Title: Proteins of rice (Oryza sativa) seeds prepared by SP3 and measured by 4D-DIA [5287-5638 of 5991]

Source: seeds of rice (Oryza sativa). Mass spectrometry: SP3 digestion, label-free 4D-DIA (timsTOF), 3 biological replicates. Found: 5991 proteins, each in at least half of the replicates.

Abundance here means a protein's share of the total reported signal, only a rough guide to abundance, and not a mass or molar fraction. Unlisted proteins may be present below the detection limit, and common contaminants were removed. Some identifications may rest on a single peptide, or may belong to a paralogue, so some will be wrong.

5287. Os09g0472100 (ABC transporter) [7 ppm]
5288. OsJ_17397 (Homeobox domain-containing protein) [7 ppm]
5289. OsJ_28891 (Methenyltetrahydrofolate cyclohydrolase) [7 ppm]
5290. P0496C02.119 (Glycosyltransferase) [7 ppm]
5291. Os03g0578200 (Os03g0578200 protein) [7 ppm]
5292. Os02g0580500 (Prohibitin) [7 ppm]
5293. OSJNBa0083M08.3 (AP complex subunit sigma) [7 ppm]
5294. LOC_Os10g30100 (Nucleolar protein, putative, expressed) [7 ppm]
5295. RSZP21 (Serine/arginine-rich splicing factor RSZ21) [7 ppm]
5296. Os06g0697000 (Xyloglucan endotransglucosylase/hydrolase) [7 ppm]
5297. STAR1 (Protein STAR1) [7 ppm]
5298. CLPD1/CLPD2 (Chaperone protein ClpD1, chloroplastic) [6.9 ppm]
5299. Os07g0516050 (Os07g0516050 protein) [6.9 ppm]
5300. Os11g0661300 (ADP/ATP translocase) [6.9 ppm]
5301. ASB2 (Anthranilate synthase beta subunit 2, chloroplastic) [6.9 ppm]
5302. Os07g0568300 (Zinc finger CCCH domain-containing protein 50) [6.9 ppm]
5303. Os02g0530100 (Os02g0530100 protein) [6.9 ppm]
5304. Os04g0396800 (Carboxypeptidase) [6.9 ppm]
5305. OSJNBa0042H09.8 (Agenet domain-containing protein) [6.9 ppm]
5306. Os01g0144700 (Os01g0144700 protein) [6.9 ppm]
5307. Os07g0203700 (Os07g0203700 protein) [6.9 ppm]
5308. Os08g0266300 (Os08g0266300 protein) [6.9 ppm]
5309. LOC_Os10g06130 (RNA recognition motif family protein, expressed) [6.9 ppm]
5310. OsJ_25287 (t-SNARE coiled-coil homology domain-containing protein) [6.9 ppm]
5311. OsJ_21836 (Short chain dehydrogenase/reductase) [6.9 ppm]
5312. Os03g0106400 (Branched-chain-amino-acid aminotransferase) [6.9 ppm]
5313. OsJ_33059 (BZIP domain-containing protein) [6.9 ppm]
5314. Os12g0193200 (mRNA guanylyltransferase) [6.9 ppm]
5315. OsJ_09065 (Uncharacterized protein) [6.8 ppm]
5316. OJ1793_E11.120 (Potyviral helper component protease-interacting protein) [6.8 ppm]
5317. Os03g0731050 (Os03g0731050 protein) [6.8 ppm]
5318. ISPD (2-C-methyl-D-erythritol 4-phosphate cytidylyltransferase, chloroplastic) [6.8 ppm]
5319. Os04g0370100 (Os04g0370100 protein) [6.8 ppm]
5320. Os07g0567000 (Os07g0567000 protein) [6.8 ppm]
5321. OsJ_08212 (SAM-dependent MTase TRM10-type domain-containing protein) [6.8 ppm]
5322. Os06g0634300 (Os06g0634300 protein) [6.8 ppm]
5323. Os06g0149300 (Os06g0149300 protein) [6.8 ppm]
5324. OsJ_32054 (Small ribosomal subunit protein bS18c) [6.8 ppm]
5325. Os01g0265900 (Os01g0265900 protein) [6.8 ppm]
5326. Os01g0259600 (Os01g0259600 protein) [6.8 ppm]
5327. OsJ_32024 (DNA-directed RNA polymerase subunit beta) [6.8 ppm]
5328. GATB (Glutamyl-tRNA(Gln) amidotransferase subunit B, chloroplastic/mitochondrial) [6.8 ppm]
5329. Os01g0169900 (Os01g0169900 protein) [6.7 ppm]
5330. Os04g0660200 (Os04g0660200 protein) [6.7 ppm]
5331. BAK1 (LRR receptor kinase BAK1) [6.7 ppm]
5332. Os04g0103300 (Os04g0103300 protein) [6.7 ppm]
5333. Os08g0427700 (Probable histone H2A.3) [6.7 ppm]
5334. Os05g0577700 (Os05g0577700 protein) [6.7 ppm]
5335. Os09g0501200 (Os09g0501200 protein) [6.7 ppm]
5336. Os03g0695700 (Os03g0695700 protein) [6.7 ppm]
5337. OSJNBb0070O09.3 (Serine/threonine protein phosphatase 2A regulatory subunit) [6.7 ppm]
5338. Os02g0706500 (Os02g0706500 protein) [6.7 ppm]
5339. OsJ_10057 (CTLH domain-containing protein) [6.7 ppm]
5340. OsJ_13216 (Uncharacterized protein) [6.7 ppm]
5341. OsJ_08979 (Uncharacterized protein) [6.7 ppm]
5342. Os01g0744400 (Golgin-84) [6.7 ppm]
5343. Os03g0100200 (4a-hydroxytetrahydrobiopterin dehydratase) [6.7 ppm]
5344. OsJ_07073 (Myosin heavy chain) [6.7 ppm]
5345. Os03g0804900 (Glycosyltransferase) [6.7 ppm]
5346. Os03g0853700 (Expressed protein) [6.7 ppm]
5347. Os02g0768700 (Os02g0768700 protein) [6.7 ppm]
5348. LFNR2 (Ferredoxin--NADP reductase, leaf isozyme 2, chloroplastic) [6.6 ppm]
5349. Os01g0788700 (Os01g0788700 protein) [6.6 ppm]
5350. LTP2-A (Non-specific lipid-transfer protein 2A) [6.6 ppm]
5351. TROL (Protein THYLAKOID RHODANESE-LIKE, chloroplastic) [6.6 ppm]
5352. Os03g0123600 (Os03g0123600 protein) [6.6 ppm]
5353. GCN5 (Histone acetyltransferase GCN5) [6.6 ppm]
5354. Os03g0290500 (Os03g0290500 protein) [6.6 ppm]
5355. Os05g0212200 (Os05g0212200 protein) [6.6 ppm]
5356. Os05g0494200 (Cysteine proteinase inhibitor 2) [6.6 ppm]
5357. OSJNBa0095N06.18 (Protein DETOXIFICATION) [6.6 ppm]
5358. Os04g0391900 (Os04g0391900 protein) [6.6 ppm]
5359. OsJ_32352 (Uncharacterized protein) [6.6 ppm]
5360. OsJ_34033 (Leucine-rich repeat-containing N-terminal plant-type domain-containing protein) [6.6 ppm]
5361. HAK2 (Probable potassium transporter 2) [6.6 ppm]
5362. OSJNBa0068L06.8 (OSJNBa0068L06.8 protein) [6.6 ppm]
5363. Os03g0266100 (LIM-domain protein) [6.6 ppm]
5364. Os03g0670100 (Os03g0670100 protein) [6.6 ppm]
5365. OSJNBa0094F01.18 (tryptophan synthase) [6.6 ppm]
5366. Os09g0567700 (Protein HIRA) [6.6 ppm]
5367. Os05g0247500 (Os05g0247500 protein) [6.6 ppm]
5368. OsJ_03587 (Uncharacterized protein) [6.6 ppm]
5369. P0683C09.118 (Auxin-regulated protein-like) [6.6 ppm]
5370. Os04g0428900 (COP9 signalosome complex subunit 8) [6.6 ppm]
5371. Os04g0446500 (peptidylprolyl isomerase) [6.5 ppm]
5372. Os11g0544600 (Os11g0544600 protein) [6.5 ppm]
5373. CSLE1 (Cellulose synthase-like protein E1) [6.5 ppm]
5374. OJ1548_F12.14 (Ribonucleoside-diphosphate reductase) [6.5 ppm]
5375. OsJ_26086 (DNA-directed RNA polymerase subunit) [6.5 ppm]
5376. Os02g0733800 (Os02g0733800 protein) [6.5 ppm]
5377. Os04g0435500 (OSJNBb0086G13.14 protein) [6.5 ppm]
5378. Os08g0110000 (Os08g0110000 protein) [6.5 ppm]
5379. Os04g0574600 (Os04g0574600 protein) [6.5 ppm]
5380. GCD1 (Protein GAMETE CELL DEFECTIVE 1, mitochondrial) [6.5 ppm]
5381. Os04g0409500 (Os04g0409500 protein) [6.5 ppm]
5382. LOC_Os11g07500 (HUA enhancer 2) [6.5 ppm]
5383. Os02g0725200 (Os02g0725200 protein) [6.5 ppm]
5384. OsJ_20384 (TRF2/HOY1 PH-like domain-containing protein) [6.5 ppm]
5385. Os04g0508900 (General transcription factor IIH subunit) [6.5 ppm]
5386. OsJ_04439 (FAD-binding domain-containing protein) [6.5 ppm]
5387. Os06g0246000 (G-box binding protein-like) [6.5 ppm]
5388. Os01g0875400 (protein-serine/threonine phosphatase) [6.5 ppm]
5389. Os09g0460800 (Os09g0460800 protein) [6.5 ppm]
5390. CBT (Calmodulin-binding transcription activator CBT) [6.4 ppm]
5391. Os01g0867600 (Os01g0867600 protein) [6.4 ppm]
5392. RF2a (Transcription factor RF2a) [6.4 ppm]
5393. Os05g0148300 (Small ribosomal subunit protein mS33) [6.4 ppm]
5394. OSJNBa0040E01.11 (DUF3598 domain-containing protein) [6.4 ppm]
5395. LOC_Os10g06200 (Retrotransposon protein, putative, Ty3-gypsy subclass) [6.4 ppm]
5396. Os12g0144600 (Os12g0144600 protein) [6.4 ppm]
5397. OsJ_27083 (Coatomer subunit delta) [6.4 ppm]
5398. Os11g0702100 (Chitinase III C10701-rice) [6.4 ppm]
5399. Os06g0650600 (Transmembrane 9 superfamily member) [6.3 ppm]
5400. P0029C06.13-1 (BRI1-KD interacting protein 118) [6.3 ppm]
5401. Os04g0674700 (4-coumarate--CoA ligase) [6.3 ppm]
5402. OsJ_32222 (glutathione transferase) [6.3 ppm]
5403. TGA2.2 (Transcription factor TGA2.2) [6.3 ppm]
5404. Os03g0185500 (Os03g0185500 protein) [6.3 ppm]
5405. Os07g0603900 (Os07g0603900 protein) [6.3 ppm]
5406. OsJ_25372 (Mediator complex subunit Med12 domain-containing protein) [6.3 ppm]
5407. OsJ_36351 (Acyl carrier protein) [6.3 ppm]
5408. LOC_Os11g06440 (CAA303718.1 protein) [6.3 ppm]
5409. OsJ_24033 (Photosystem I reaction center subunit IV) [6.3 ppm]
5410. Os12g0403800 (Ribosomal RNA-processing protein 42) [6.3 ppm]
5411. Os08g0502800 (Os08g0502800 protein) [6.3 ppm]
5412. Os11g0199700 (Os11g0199700 protein) [6.3 ppm]
5413. LOC_Os03g53720 (non-specific serine/threonine protein kinase) [6.3 ppm]
5414. OsJ_10567 (Uncharacterized protein) [6.3 ppm]
5415. Os12g0563600 (Os12g0563600 protein) [6.3 ppm]
5416. OsJ_00365 (Uncharacterized protein) [6.2 ppm]
5417. Os09g0480700 (Os09g0480700 protein) [6.2 ppm]
5418. Os07g0164100 (Os07g0164100 protein) [6.2 ppm]
5419. OsJ_10340 (Gnk2-homologous domain-containing protein) [6.2 ppm]
5420. RAC5 (Rac-like GTP-binding protein 5) [6.2 ppm]
5421. Os02g0610400 (Os02g0610400 protein) [6.2 ppm]
5422. Os02g0582400 (Os02g0582400 protein) [6.2 ppm]
5423. Os01g0866600 (Os01g0866600 protein) [6.2 ppm]
5424. P0691E06.40-2 (Purple acid phosphatase) [6.2 ppm]
5425. CDKD-1 (Cyclin-dependent kinase D-1) [6.2 ppm]
5426. OsJ_01512 (ABC1 atypical kinase-like domain-containing protein) [6.2 ppm]
5427. Os02g0722500 (Os02g0722500 protein) [6.2 ppm]
5428. Os02g0281150 (Os02g0281150 protein) [6.1 ppm]
5429. RBP-208 (RNA-binding protein 208) [6.1 ppm]
5430. Os05g0462500 (Os05g0462500 protein) [6.1 ppm]
5431. Os04g0692900 (Os04g0692900 protein) [6.1 ppm]
5432. Os09g0495200 (Os09g0495200 protein) [6.1 ppm]
5433. Os01g0848700 (Os01g0848700 protein) [6.1 ppm]
5434. Os05g0486100 (Os05g0486100 protein) [6.1 ppm]
5435. PSD2 (Phosphatidylserine decarboxylase proenzyme 2) [6.1 ppm]
5436. Os03g0802700 (DEAD-box ATP-dependent RNA helicase 27) [6.1 ppm]
5437. OsJ_07538 (TOG domain-containing protein) [6.1 ppm]
5438. ARP9 (Actin-related protein 9) [6.1 ppm]
5439. Os01g0322800 (WD40 repeat-containing protein SMU1) [6.1 ppm]
5440. Os06g0104100 (Os06g0104100 protein) [6.1 ppm]
5441. OsJ_31773 (RRM domain-containing protein) [6.1 ppm]
5442. Os01g0881500 (Chitin-inducible gibberellin-responsive protein) [6.1 ppm]
5443. P0577B11.122 (NADH dehydrogenase [ubiquinone] iron-sulfur protein 6, mitochondrial) [6.1 ppm]
5444. Os04g0559400 (Branched-chain-amino-acid aminotransferase) [6.1 ppm]
5445. Os01g0796500 (Os01g0796500 protein) [6.1 ppm]
5446. LOC_Os11g36470 (ubiquitinyl hydrolase 1) [6.1 ppm]
5447. OJ1734_E02.18-2 (MAP kinase kinase kinase) [6.1 ppm]
5448. OsJ_29075 (Uncharacterized protein) [6 ppm]
5449. Os04g0689500 (Os04g0689500 protein) [6 ppm]
5450. OsJ_12391 (SWI/SNF complex subunit SWI3D) [6 ppm]
5451. Os02g0754700 (histidine--tRNA ligase) [6 ppm]
5452. Os03g0251500 (V-type proton ATPase subunit a) [6 ppm]
5453. OsJ_02859 (Arp2/3 complex 34 kDa subunit) [6 ppm]
5454. CYP99A3 (9-beta-pimara-7,15-diene oxidase) [6 ppm]
5455. OsJ_13507 (OSJNBa0094O15.14 protein) [6 ppm]
5456. OJ1595_D08.27-1 (Os09g0470900 protein) [6 ppm]
5457. OsJ_25355 (Fertility-related ORF1 protein) [6 ppm]
5458. OsJ_01779 ([RNA-polymerase]-subunit kinase) [6 ppm]
5459. OJ1003_C09.7-1 (Uncharacterized protein) [6 ppm]
5460. Os01g0232800 (Glycosyltransferase family 92 protein) [6 ppm]
5461. P0009H10.17-1 (NADH:ubiquinone reductase (non-electrogenic)) [6 ppm]
5462. Os04g0595200 (Os04g0595200 protein) [6 ppm]
5463. OsJ_30517 (S1 motif domain-containing protein) [5.9 ppm]
5464. Os01g0160800 (rRNA N-glycosylase) [5.9 ppm]
5465. AGO16 (Protein argonaute 16) [5.9 ppm]
5466. Os09g0103600 (Pre-mRNA-splicing factor 38) [5.9 ppm]
5467. OsJ_35033 (HIT domain-containing protein) [5.9 ppm]
5468. OsJ_31765 (START domain-containing protein) [5.9 ppm]
5469. Os01g0303200 (Os01g0303200 protein) [5.9 ppm]
5470. OsJ_10723 (Uncharacterized protein) [5.9 ppm]
5471. OsJ_11545 (MORF/ORRM1/DAG-like MORF domain-containing protein) [5.9 ppm]
5472. WNK2 (Probable serine/threonine-protein kinase WNK2) [5.9 ppm]
5473. OsJ_26194 (DUF2428 domain-containing protein) [5.9 ppm]
5474. OsJ_20861 (Fungal lipase-like domain-containing protein) [5.9 ppm]
5475. P0541H01.18-1 (Os06g0113900 protein) [5.8 ppm]
5476. Os01g0833700 (Coatomer subunit delta-3) [5.8 ppm]
5477. Os02g0726400 (Os02g0726400 protein) [5.8 ppm]
5478. Os12g0210300 (Os12g0210300 protein) [5.8 ppm]
5479. Os10g0573100 (Os10g0573100 protein) [5.8 ppm]
5480. OsJ_15097 (Peroxidase) [5.8 ppm]
5481. Os05g0597200 (Os05g0597200 protein) [5.8 ppm]
5482. OsJ_14708 (Histone deacetylase) [5.8 ppm]
5483. Os10g0191900 (Os10g0191900 protein) [5.7 ppm]
5484. Os08g0200400 (KH domain protein) [5.7 ppm]
5485. GPA1 (Guanine nucleotide-binding protein alpha-1 subunit) [5.7 ppm]
5486. Os06g0496000 (AlphaSNBP(B)-like) [5.7 ppm]
5487. OsJ_07640 (CN hydrolase domain-containing protein) [5.7 ppm]
5488. Os12g0583400 (Os12g0583400 protein) [5.7 ppm]
5489. Os01g0813900 (Os01g0813900 protein) [5.7 ppm]
5490. Os01g0588000 (Os01g0588000 protein) [5.7 ppm]
5491. OsJ_03566 (Formamidase) [5.7 ppm]
5492. OsJ_22693 (Zinc finger protein-like) [5.7 ppm]
5493. Os08g0558900 (F1F0-ATPase inhibitor protein) [5.7 ppm]
5494. OsJ_01389 (MDR-like ABC transporter) [5.7 ppm]
5495. Os07g0657900 (Thioredoxin reductase NTRC) [5.7 ppm]
5496. OsJ_16656 (Choline transporter-like protein) [5.7 ppm]
5497. Os04g0602500 (Pectin acetylesterase) [5.7 ppm]
5498. Os06g0634600 (Os06g0634600 protein) [5.7 ppm]
5499. GATA20 (GATA transcription factor 20) [5.7 ppm]
5500. Os03g0200700 (SURF1-like protein) [5.7 ppm]
5501. OsJ_16520 (TLDc domain-containing protein) [5.7 ppm]
5502. Os02g0753300 (Elicitor-inducible protein EIG-J7) [5.7 ppm]
5503. KIN7D (Kinesin-like protein KIN-7D, chloroplastic) [5.7 ppm]
5504. Os01g0595100 (Os01g0595100 protein) [5.6 ppm]
5505. Os08g0439100 (Os08g0439100 protein) [5.6 ppm]
5506. OJ1015F07.3 (C-terminal binding protein) [5.6 ppm]
5507. EXPB14 (Putative expansin-B14) [5.6 ppm]
5508. Os07g0232200 (Flavohemoprotein b5/b5R-like) [5.6 ppm]
5509. Os03g0298800 (U2 small nuclear ribonucleoprotein B'') [5.6 ppm]
5510. Os03g0219200 (Superoxide dismutase) [5.6 ppm]
5511. Os06g0591600 (2-on-2 hemoglobin) [5.6 ppm]
5512. Os02g0320300 (Chalcone-flavonone isomerase family protein) [5.6 ppm]
5513. Os03g0730000 (Os03g0730000 protein) [5.6 ppm]
5514. Os10g0471400 (Os10g0471400 protein) [5.6 ppm]
5515. RFC5 (Replication factor C subunit 5) [5.6 ppm]
5516. Os01g0926600 (Probable glucuronosyltransferase Os01g0926600) [5.6 ppm]
5517. Os04g0576800 (Polyprenal reductase 1) [5.6 ppm]
5518. OJ1191_A10.101 (Cytochrome b561 and DOMON domain-containing protein) [5.6 ppm]
5519. Os04g0105400 (Os04g0105400 protein) [5.6 ppm]
5520. Os06g0632700 (Os06g0632700 protein) [5.6 ppm]
5521. OJ1163_C07.29 (Storekeeper protein) [5.6 ppm]
5522. Os11g0582300 (Protein ROOT HAIR DEFECTIVE 3 homolog 2) [5.5 ppm]
5523. Os03g0827700 (DEAD-box ATP-dependent RNA helicase 3, chloroplastic) [5.5 ppm]
5524. Os03g0850300 (Os03g0850300 protein) [5.5 ppm]
5525. Os01g0627500 (Cytochrome P450-like) [5.5 ppm]
5526. Os03g0267300 (Fructose-1,6-bisphosphatase, chloroplastic) [5.5 ppm]
5527. LOC_Os03g04440 (Expressed protein) [5.5 ppm]
5528. OJ1294_F06.26-1 (Chloroplast SRP receptor cpFtsY) [5.5 ppm]
5529. Os04g0117600 (tRNA-dihydrouridine(47) synthase [NAD(P)(+)]-like) [5.5 ppm]
5530. TRXM (Thioredoxin M5, chloroplastic) [5.5 ppm]
5531. P0583G08.19-1 (non-specific serine/threonine protein kinase) [5.5 ppm]
5532. Os06g0681700 (Os06g0681700 protein) [5.5 ppm]
5533. P0692C11.22-1 (MAPK activating protein-like) [5.5 ppm]
5534. Os02g0101100 (Os02g0101100 protein) [5.5 ppm]
5535. ACO1 (1-aminocyclopropane-1-carboxylate oxidase 1) [5.5 ppm]
5536. OsJ_11804 (RNA binding protein) [5.5 ppm]
5537. Os01g0627400 (Cytochrome P450-like) [5.5 ppm]
5538. OSJNBb0081B07.5 (Os03g0824200 protein) [5.5 ppm]
5539. Os01g0785700 (Drought-inducible protein 1OS) [5.4 ppm]
5540. Os05g0104100 (Os05g0104100 protein) [5.4 ppm]
5541. Os08g0343300 (Os08g0343300 protein) [5.4 ppm]
5542. OsJ_35287 (TLDc domain-containing protein) [5.4 ppm]
5543. Os05g0344200 (Os05g0344200 protein) [5.4 ppm]
5544. Os06g0134050 (2'-phosphotransferase) [5.4 ppm]
5545. XOAT4/XOAT3 (Xylan O-acetyltransferase 4) [5.4 ppm]
5546. RAR1 (Cysteine and histidine-rich domain-containing protein RAR1) [5.4 ppm]
5547. Os01g0911800 (Heavy meromyosin-like) [5.4 ppm]
5548. OJ991214_12.13 (OJ991214_12.13 protein) [5.4 ppm]
5549. Os04g0686700 (Os04g0686700 protein) [5.4 ppm]
5550. Os02g0632500 (ADP-ribosylation factor-directed GTPase activating protein) [5.4 ppm]
5551. LOC_Os03g11220 (Expressed protein) [5.4 ppm]
5552. P0519E12.122 (Ankyrin-kinase) [5.4 ppm]
5553. OsJ_05410 (DNA-directed RNA polymerase subunit) [5.4 ppm]
5554. Os07g0185300 (Os07g0185300 protein) [5.3 ppm]
5555. Os09g0565400 (Os09g0565400 protein) [5.3 ppm]
5556. Os01g0338200 (Os01g0338200 protein) [5.3 ppm]
5557. OSJNBa0006L06.28 (Os10g0466200 protein) [5.3 ppm]
5558. P0007D08.10-1 (Os08g0109100 protein) [5.3 ppm]
5559. OJ1015F07.17 (Endosperm specific protein) [5.3 ppm]
5560. HMA9 (Cation-transporting ATPase HMA5) [5.3 ppm]
5561. Os05g0299200 (Os05g0299200 protein) [5.3 ppm]
5562. TPK1 (Thiamine pyrophosphokinase 1) [5.3 ppm]
5563. Os02g0586500 (Small nuclear ribonucleoprotein Sm D1) [5.3 ppm]
5564. LOC_Os03g41612 (Ribosomal 5S rRNA E-loop binding protein Ctc/L25/TL5 containing protein, expressed) [5.3 ppm]
5565. Os01g0778700 (Os01g0778700 protein) [5.3 ppm]
5566. TUBB2 (Tubulin beta-2 chain) [5.3 ppm]
5567. OSJNBa0052F07.18 (DNA-binding protein) [5.3 ppm]
5568. SSII-2 (Soluble starch synthase 2-2, chloroplastic/amyloplastic) [5.3 ppm]
5569. Os05g0437200 (Os05g0437200 protein) [5.3 ppm]
5570. Os07g0566200 (Probable protein phosphatase 2C 64) [5.3 ppm]
5571. CPK17 (Calcium-dependent protein kinase 17) [5.3 ppm]
5572. LOC_Os03g53360 (Transferase family protein, expressed) [5.3 ppm]
5573. OsJ_29066 (Mitochondrial outer membrane protein porin 1) [5.3 ppm]
5574. Os06g0698785 (Choline monooxygenase, chloroplastic) [5.3 ppm]
5575. Os04g0479300 (Os04g0479300 protein) [5.3 ppm]
5576. ADIPOR1 (Heptahelical transmembrane protein ADIPOR1) [5.2 ppm]
5577. PURA2 (Adenylosuccinate synthetase 2, chloroplastic) [5.2 ppm]
5578. Os08g0187700 (Os08g0187700 protein) [5.2 ppm]
5579. OsJ_24771 (Serine aminopeptidase S33 domain-containing protein) [5.2 ppm]
5580. OsJ_21252 (Glycosyltransferase) [5.2 ppm]
5581. Os04g0671100 (Probable adenylate kinase 6, chloroplastic) [5.2 ppm]
5582. Os09g0407950 (Os09g0407950 protein) [5.2 ppm]
5583. OsJ_00643 (Spatacsin C-terminal domain-containing protein) [5.2 ppm]
5584. Os10g0579200 (Os10g0579200 protein) [5.2 ppm]
5585. MTP3 (Metal tolerance protein 3) [5.2 ppm]
5586. GRXS7 (Monothiol glutaredoxin-S7, chloroplastic) [5.2 ppm]
5587. OsJ_26397 (Sugar phosphate transporter domain-containing protein) [5.2 ppm]
5588. OsJ_21940 (Uncharacterized protein) [5.1 ppm]
5589. OsJ_35527 (CCR4-NOT transcription complex subunit 11) [5.1 ppm]
5590. P0566A10.33-2 (Uncharacterized protein) [5.1 ppm]
5591. P0021G06.107 (Os07g0249200 protein) [5.1 ppm]
5592. Os08g0139100 (DAG protein) [5.1 ppm]
5593. Os05g0515700 (Os05g0515700 protein) [5.1 ppm]
5594. Os01g0773100 (Dymeclin) [5.1 ppm]
5595. OsJ_05623 (Ubiquitin carboxyl-terminal hydrolase) [5.1 ppm]
5596. RFS (Galactinol--sucrose galactosyltransferase) [5.1 ppm]
5597. Os01g0510800 (Os01g0510800 protein) [5.1 ppm]
5598. Os09g0560300 (Os09g0560300 protein) [5.1 ppm]
5599. Os08g0239000 (Os08g0239000 protein) [5.1 ppm]
5600. Os03g0118600 (Os03g0118600 protein) [5.1 ppm]
5601. OsJ_35979 (Sulfite oxidase) [5.1 ppm]
5602. OSJNBb0088C09.12 (OSJNBb0088C09.12 protein) [5.1 ppm]
5603. Os05g0291700 (Os05g0291700 protein) [5.1 ppm]
5604. LOC_Os11g06860 (At5g64090) [5.1 ppm]
5605. Os09g0463700 (AT hook-containing MAR-binding protein) [5.1 ppm]
5606. FTSH2 (ATP-dependent zinc metalloprotease FTSH 2, chloroplastic) [5.1 ppm]
5607. ARP7 (Actin-related protein 7) [5.1 ppm]
5608. Os02g0824500 (DNA-binding protein) [5 ppm]
5609. OsJ_36515 (Phosphoinositide phospholipase C) [5 ppm]
5610. OsJ_32096 (SET domain-containing protein) [5 ppm]
5611. Os04g0395700 (Os04g0395700 protein) [5 ppm]
5612. Os02g0227200 (Early nodulin) [5 ppm]
5613. Os06g0106800 (Os06g0106800 protein) [5 ppm]
5614. Os01g0901200 (Os01g0901200 protein) [5 ppm]
5615. OJ1581_H09.28-1 (Alcohol dehydrogenase) [5 ppm]
5616. OSJNBb0060J21.28 (Os03g0791800 protein) [5 ppm]
5617. GLN2 (Glutamine synthetase, chloroplastic) [5 ppm]
5618. OsJ_27892 (Uncharacterized protein) [5 ppm]
5619. Os08g0179900 (Os08g0179900 protein) [5 ppm]
5620. Os01g0809900 (L-2-hydroxyglutarate dehydrogenase, mitochondrial) [5 ppm]
5621. PIP2-3 (Probable aquaporin PIP2-3) [5 ppm]
5622. Os06g0728600 (Calcium-binding EF hand protein-like) [5 ppm]
5623. Os04g0320700 (Glycosyltransferase) [4.9 ppm]
5624. OsJ_27881 (Uncharacterized protein) [4.9 ppm]
5625. Os02g0236800 (Peroxidase) [4.9 ppm]
5626. Os07g0608400 (PHD finger protein ALFIN-LIKE 9) [4.9 ppm]
5627. Os07g0587100 (Glycosyltransferase) [4.9 ppm]
5628. OsJ_04591 (Uncharacterized protein) [4.9 ppm]
5629. OsJ_14203 (Exonuclease domain-containing protein) [4.9 ppm]
5630. OsJ_29514 (Exocyst subunit Exo70 family protein) [4.9 ppm]
5631. Os01g0801600 (Probable glycerol-3-phosphate dehydrogenase [NAD(+)] 2, cytosolic) [4.9 ppm]
5632. Os08g0519800 (Os08g0519800 protein) [4.9 ppm]
5633. MET1B (DNA (cytosine-5)-methyltransferase 1B) [4.8 ppm]
5634. OSJNBb0021G19.14 (Leucine-rich receptor-like protein kinase) [4.8 ppm]
5635. Os01g0556400 (DnaJ-like protein) [4.8 ppm]
5636. Os01g0908400 (Os01g0908400 protein) [4.8 ppm]
5637. Os07g0633100 (Os07g0633100 protein) [4.8 ppm]
5638. OsJ_34403 (Uncharacterized protein) [4.8 ppm]